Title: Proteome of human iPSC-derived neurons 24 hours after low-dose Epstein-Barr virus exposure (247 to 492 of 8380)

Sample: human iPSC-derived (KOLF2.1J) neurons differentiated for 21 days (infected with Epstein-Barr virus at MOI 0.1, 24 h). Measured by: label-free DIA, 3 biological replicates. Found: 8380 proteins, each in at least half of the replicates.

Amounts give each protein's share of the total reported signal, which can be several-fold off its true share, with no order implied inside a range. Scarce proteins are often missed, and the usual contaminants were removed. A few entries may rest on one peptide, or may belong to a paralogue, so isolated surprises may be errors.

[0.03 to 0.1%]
ACAT1 (Acetyl-CoA acetyltransferase, mitochondrial); ACO2 (Aconitate hydratase, mitochondrial); ACTR1A (Alpha-centractin); ACTR3 (Actin-related protein 3); ADD1 (Alpha-adducin); ADH5 (Alcohol dehydrogenase class-3); AHCY (Adenosylhomocysteinase); AKR1C2/AKR1C1 (Aldo-keto reductase family 1 member C2); ALCAM (CD166 antigen); ALDH1A2/ALDH2 (Retinal dehydrogenase 2); ALDH7A1 (Alpha-aminoadipic semialdehyde dehydrogenase); ALMS1 (Centrosome-associated protein ALMS1); ANK2 (Ankyrin-2); ANXA2P2/ANXA2 (Putative annexin A2-like protein); AP1B1/AP2B1 (AP-1 complex subunit beta-1); AP2A2/AP2A1 (AP-2 complex subunit alpha-2); AP2M1 (AP-2 complex subunit mu); AP2S1 (AP-2 complex subunit sigma).
APEX1 (DNA repair nuclease/redox regulator APEX1); ARL3 (ADP-ribosylation factor-like protein 3); ARL6IP5 (PRA1 family protein 3); ARL8A (ADP-ribosylation factor-like protein 8A); ARPC1A (Actin-related protein 2/3 complex subunit 1A); ARPC2 (Actin-related protein 2/3 complex subunit 2); ARPC3 (Actin-related protein 2/3 complex subunit 3); ATP5F1E/ATP5F1EP2 (ATP synthase F(1) complex subunit epsilon, mitochondrial); ATP5PB (ATP synthase peripheral stalk subunit b, mitochondrial); ATP6V0A1 (V-type proton ATPase 116 kDa subunit a 1); ATP6V0D1 (V-type proton ATPase subunit d 1); ATP6V1E1 (V-type proton ATPase subunit E 1); BLMH (Bleomycin hydrolase); C1QBP (Complement component 1 Q subcomponent-binding protein, mitochondrial); CALM3/CALM1/CALM2 (Calmodulin-3); CALR (Calreticulin); CANX (Calnexin); CAPZA1 (F-actin-capping protein subunit alpha-1).
CAPZB (F-actin-capping protein subunit beta); CARS1 (Cysteine--tRNA ligase, cytoplasmic); CCT6A (T-complex protein 1 subunit zeta); CCT7 (T-complex protein 1 subunit eta); CDC42 (Cell division control protein 42 homolog); CIRBP (Cold-inducible RNA-binding protein); CMPK1 (UMP-CMP kinase); CNDP2 (Cytosolic non-specific dipeptidase); COPA (Coatomer subunit alpha); CORO1C (Coronin-1C); COX7A2 (Cytochrome c oxidase subunit 7A2, mitochondrial); CTBP1/CTBP2 (C-terminal-binding protein 1); CTSB (Cathepsin B); CXADR (Coxsackievirus and adenovirus receptor); CYCS (Cytochrome c); CYRIB (CYFIP-related Rac1 interactor B); DBN1 (Drebrin); DDOST (Dolichyl-diphosphooligosaccharide--protein glycosyltransferase 48 kDa subunit).
DDX17 (Probable ATP-dependent RNA helicase DDX17); DHX9 (ATP-dependent RNA helicase A); DLST (Dihydrolipoyllysine-residue succinyltransferase component of 2-oxoglutarate dehydrogenase complex, mitochondrial); EIF4A2 (Eukaryotic initiation factor 4A-II); EIF5A2/EIF5A/EIF5AL1 (Eukaryotic translation initiation factor 5A-2); ELAVL4 (ELAV-like protein 4); EPB41L1/EPB41L3/EPB41 (Band 4.1-like protein 1); ESD (S-formylglutathione hydrolase); ETFA (Electron transfer flavoprotein subunit alpha, mitochondrial); FAU (Ubiquitin-like FUBI-ribosomal protein eS30 fusion protein); FDPS (Farnesyl pyrophosphate synthase); FH (Fumarate hydratase, mitochondrial); FKBP3 (Peptidyl-prolyl cis-trans isomerase FKBP3); FUS (RNA-binding protein FUS); GANAB (Neutral alpha-glucosidase AB); GAP43 (Neuromodulin); GARS1 (Glycine--tRNA ligase); GDAP1L1 (Ganglioside-induced differentiation-associated protein 1-like 1).
GLO1 (Lactoylglutathione lyase); GLOD4 (Glyoxalase domain-containing protein 4); GLRX3 (Glutaredoxin-3); GLUD1/GLUD2 (Glutamate dehydrogenase 1, mitochondrial); gM (Envelope glycoprotein M) from Human herpesvirus 1; GNAI2 (Guanine nucleotide-binding protein G(i) subunit alpha-2); GNAQ (Guanine nucleotide-binding protein G(q) subunit alpha); GOT1 (Aspartate aminotransferase, cytoplasmic); GPC2 (Glypican-2); HACD3 (Very-long-chain (3R)-3-hydroxyacyl-CoA dehydratase 3); HAGH (Hydroxyacylglutathione hydrolase, mitochondrial); HMGA1 (High mobility group protein HMG-I/HMG-Y); HMGB1/HMGB1P1 (High mobility group protein B1); HNRNPDL (Heterogeneous nuclear ribonucleoprotein D-like); HNRNPH3 (Heterogeneous nuclear ribonucleoprotein H3); HNRNPL (Heterogeneous nuclear ribonucleoprotein L); HNRNPUL2 (Heterogeneous nuclear ribonucleoprotein U-like protein 2); HP1BP3 (Heterochromatin protein 1-binding protein 3).
HSD17B10 (3-hydroxyacyl-CoA dehydrogenase type-2); HSP90AB4P (Putative heat shock protein HSP 90-beta 4); HSPA12A (Heat shock 70 kDa protein 12A); HSPE1 (10 kDa heat shock protein, mitochondrial); ILF2 (Interleukin enhancer-binding factor 2); IMPA1 (Inositol monophosphatase 1); IPO5 (Importin-5); KHDRBS1 (KH domain-containing, RNA-binding, signal transduction-associated protein 1); KLC1/KLC2 (Kinesin light chain 1); KPNB1 (Importin subunit beta-1); L1CAM (Neural cell adhesion molecule L1); LASP1 (LIM and SH3 domain protein 1); LIN28A (Protein lin-28 homolog A); LMNB1 (Lamin-B1); MAP6 (Microtubule-associated protein 6); MAPRE1 (Microtubule-associated protein RP/EB family member 1); MAPRE2 (Microtubule-associated protein RP/EB family member 2); MAPRE3 (Microtubule-associated protein RP/EB family member 3).
MARCKS (Myristoylated alanine-rich C-kinase substrate); MGST3 (Glutathione S-transferase 3, mitochondrial); MSN (Moesin); MT-ATP6 (ATP synthase F(0) complex subunit a); MTCH2 (Mitochondrial carrier homolog 2); MYEF2 (Myelin expression factor 2); MYH10/MYH14 (Myosin-10); MYO5A (Unconventional myosin-Va); NANS (N-acetylneuraminate-9-phosphate synthase); NCL (Nucleolin); NPEPPS/NPEPPSL1 (Puromycin-sensitive aminopeptidase); OLA1 (Obg-like ATPase 1); OTUB1 (Ubiquitin thioesterase OTUB1); OXCT1 (Succinyl-CoA:3-ketoacid coenzyme A transferase 1, mitochondrial); PABPC1/PABPC1L (Polyadenylate-binding protein 1); PAFAH1B1 (Platelet-activating factor acetylhydrolase IB subunit beta); PAFAH1B2 (Platelet-activating factor acetylhydrolase IB subunit alpha2); PDHA1/PDHA2 (Pyruvate dehydrogenase E1 component subunit alpha, somatic form, mitochondrial).
PDIA6 (Protein disulfide-isomerase A6); PGM2L1 (Glucose 1,6-bisphosphate synthase); PHB1 (Prohibitin 1); POTEI/POTEJ/POTEF/… (POTE ankyrin domain family member I); PPA1 (Inorganic pyrophosphatase); PPP1CA/PPP1CB/PPP1CC (Serine/threonine-protein phosphatase PP1-alpha catalytic subunit); PRDX6 (Peroxiredoxin-6); PRKAR2B (cAMP-dependent protein kinase type II-beta regulatory subunit); PRMT1 (Protein arginine N-methyltransferase 1); PSMA1 (Proteasome subunit alpha type-1); PSMA4 (Proteasome subunit alpha type-4); PSMA6 (Proteasome subunit alpha type-6); PSMA7 (Proteasome subunit alpha type-7); PSMB2 (Proteasome subunit beta type-2); PSMB6 (Proteasome subunit beta type-6); PSMC1 (26S proteasome regulatory subunit 4); PSMC3 (26S proteasome regulatory subunit 6A); PSMD2 (26S proteasome non-ATPase regulatory subunit 2).
PTPA (Serine/threonine-protein phosphatase 2A activator); RAB3A (Ras-related protein Rab-3A); RAB3D/RAB3B/RAB3C (Ras-related protein Rab-3D); RALB/RALA (Ras-related protein Ral-B); RALY (RNA-binding protein Raly); RAP1B/RAP1A (Ras-related protein Rap-1b); RHOA/RHOC/RHOB (Transforming protein RhoA); RPL10A (Large ribosomal subunit protein uL1); RPL10L/RPL10 (Ribosomal protein uL16-like); RPL11 (Large ribosomal subunit protein uL5); RPL12 (Large ribosomal subunit protein uL11); RPL13AP3/RPL13A (Putative ribosomal protein uL13-like); RPL15 (Large ribosomal subunit protein eL15); RPL17 (Large ribosomal subunit protein uL22); RPL18 (Large ribosomal subunit protein eL18); RPL18A (Large ribosomal subunit protein eL20); RPL21 (Large ribosomal subunit protein eL21); RPL22 (Large ribosomal subunit protein eL22).
RPL23 (Large ribosomal subunit protein uL14); RPL23A (Large ribosomal subunit protein uL23); RPL24 (Large ribosomal subunit protein eL24); RPL26/RPL26L1 (Large ribosomal subunit protein uL24); RPL27 (Large ribosomal subunit protein eL27); RPL3 (Large ribosomal subunit protein uL3); RPL30 (Large ribosomal subunit protein eL30); RPL31 (Large ribosomal subunit protein eL31); RPL32 (Large ribosomal subunit protein eL32); RPL35 (Large ribosomal subunit protein uL29); RPL7A (Large ribosomal subunit protein eL8); RPL8 (Large ribosomal subunit protein uL2); RPL9 (Large ribosomal subunit protein uL6); RPLP0 (Large ribosomal subunit protein uL10); RPN1 (Dolichyl-diphosphooligosaccharide--protein glycosyltransferase subunit 1); RPS11 (Small ribosomal subunit protein uS17); RPS13 (Small ribosomal subunit protein uS15); RPS15A (Small ribosomal subunit protein uS8).
RPS2 (Small ribosomal subunit protein uS5); RPS23 (Small ribosomal subunit protein uS12); RPS24 (Small ribosomal subunit protein eS24); RPS25 (Small ribosomal subunit protein eS25); RPS26P11/RPS26 (Putative ribosomal protein eS26-like); RPS3A (Small ribosomal subunit protein eS1); RPS4X/RPS4Y2 (Small ribosomal subunit protein eS4, X isoform); RPS5 (Small ribosomal subunit protein uS7); RPS6 (Small ribosomal subunit protein eS6); RPSA (Small ribosomal subunit protein uS2); RTN3 (Reticulon-3); SAR1B (Small COPII coat GTPase SAR1B); SCRN1 (Secernin-1); SEPTIN5 (Septin-5); SEPTIN6 (Septin-6); SERPINB9 (Serpin B9); SLC25A11 (Mitochondrial 2-oxoglutarate/malate carrier protein); SNRNP70 (U1 small nuclear ribonucleoprotein 70 kDa).
SNRPD3 (Small nuclear ribonucleoprotein Sm D3); SNRPE (Small nuclear ribonucleoprotein E); SPTBN1 (Spectrin beta chain, non-erythrocytic 1); SRP14 (Signal recognition particle 14 kDa protein); SRSF2 (Serine/arginine-rich splicing factor 2); SRSF4/SRSF6 (Serine/arginine-rich splicing factor 4); ST13P5/ST13 (Putative protein FAM10A5); STIP1 (Stress-induced-phosphoprotein 1); STMN1 (Stathmin); SUB1 (Activated RNA polymerase II transcriptional coactivator p15); SUCLA2 (Succinate--CoA ligase [ADP-forming] subunit beta, mitochondrial); SYNCRIP (Heterogeneous nuclear ribonucleoprotein Q); SYP (Synaptophysin); SYT2/SYT1/SYT5 (Synaptotagmin-2); TAGLN3 (Transgelin-3); TARDBP (TAR DNA-binding protein 43); TBCB (Tubulin-folding cofactor B); THY1 (Thy-1 membrane glycoprotein).
TRA2B (Transformer-2 protein homolog beta); TRAP1 (Heat shock protein 75 kDa, mitochondrial); TRIM2 (Tripartite motif-containing protein 2); TRIM28 (Transcription intermediary factor 1-beta); TXNL1 (Thioredoxin-like protein 1); U2AF2 (Splicing factor U2AF 65 kDa subunit); UBE2N (Ubiquitin-conjugating enzyme E2 N); UBE2V2 (Ubiquitin-conjugating enzyme E2 variant 2); USP14 (Ubiquitin carboxyl-terminal hydrolase 14); VAPA (Vesicle-associated membrane protein-associated protein A); VPS35 (Vacuolar protein sorting-associated protein 35); XRCC5 (X-ray repair cross-complementing protein 5); XRCC6 (X-ray repair cross-complementing protein 6).

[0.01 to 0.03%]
CORO1A (Coronin-1A); DDAH1 (N(G),N(G)-dimethylarginine dimethylaminohydrolase 1); DNM1L (Dynamin-1-like protein); DYNC1LI1 (Cytoplasmic dynein 1 light intermediate chain 1); ELAVL2 (ELAV-like protein 2); HSDL1 (Inactive hydroxysteroid dehydrogenase-like protein 1); ISYNA1 (Inositol-3-phosphate synthase 1); MAP4 (Microtubule-associated protein 4); MARS1 (Methionine--tRNA ligase, cytoplasmic); NSDHL (Sterol-4-alpha-carboxylate 3-dehydrogenase, decarboxylating); PRXL2A (Peroxiredoxin-like 2A); PSMC5 (26S proteasome regulatory subunit 8); RAB5B (Ras-related protein Rab-5B); RARS1 (Arginine--tRNA ligase, cytoplasmic); SHMT2 (Serine hydroxymethyltransferase, mitochondrial); SNRPD2 (Small nuclear ribonucleoprotein Sm D2); YBX1/YBX3/YBX2 (Y-box-binding protein 1).